**Arabidopsis thaliana PNSB5 Photosynthetic NDH subunit of subcomplex B 5, chloroplastic**

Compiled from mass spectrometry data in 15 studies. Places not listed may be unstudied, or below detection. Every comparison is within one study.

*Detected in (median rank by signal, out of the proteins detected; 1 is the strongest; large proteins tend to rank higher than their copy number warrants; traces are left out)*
• leaf: #1700 of 3100 (3 studies, 960 to 2000)
• seedling: #2200 of 4800 (4 studies, 800 to 2600)
• shoot: #2300 of 4400 (3 studies, 2000 to 2400)
• whole plant: #2500 of 4600 (3 studies, 1500 to 2700)

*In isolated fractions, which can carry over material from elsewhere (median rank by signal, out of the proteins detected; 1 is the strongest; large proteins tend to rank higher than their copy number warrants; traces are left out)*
• shoot, thylakoids: #150 of 2600 (1 study)
• leaf, thylakoid membranes: #460 of 2000 (1 study)

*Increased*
• whole seedlings of Arabidopsis thaliana Col-0 grown 3 days in the dark | 24 h white light vs 0 h (etiolated) | 5.7x (n=3)
• whole seedlings of Arabidopsis thaliana Col-0 grown 3 days in the dark | 48 h white light vs 0 h (etiolated) | 11x (n=3)
• whole seedlings of Arabidopsis thaliana Col-0 grown 3 days in the dark | 72 h white light vs 0 h (etiolated) | 17x (n=3)
• whole seedlings of Arabidopsis thaliana Col-0 grown 3 days in the dark | 96 h white light vs 0 h (etiolated) | 18x (n=3)

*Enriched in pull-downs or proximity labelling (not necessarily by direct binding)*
• mRACE affinity purifications from seedlings of Arabidopsis thaliana | mRACE pull-down of MTF-labelled mitochondria vs wild-type negative control, seedlings | 7.3x (n=4)